Pseudomonas putida Amino acid ABC transporter, ATP-binding protein (PP_0283)

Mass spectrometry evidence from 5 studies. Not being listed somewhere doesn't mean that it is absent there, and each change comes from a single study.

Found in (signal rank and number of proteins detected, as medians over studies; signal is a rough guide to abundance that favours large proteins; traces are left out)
  cultured cells: no. 1100 of 1900 (5 studies, 950 to 1200)

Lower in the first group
  Pseudomonas putida KT2440 engineered strain 2595; 24 h vs 8 h in deepwell plates: 3.5× (n=3)
  Pseudomonas putida KT2440 engineered strain 2595; 24 h vs 8 h in tubes: 2.3× (n=3)
  Pseudomonas putida KT2440 engineered strain 2595; 48 h vs 8 h in tubes: 3.3× (n=3)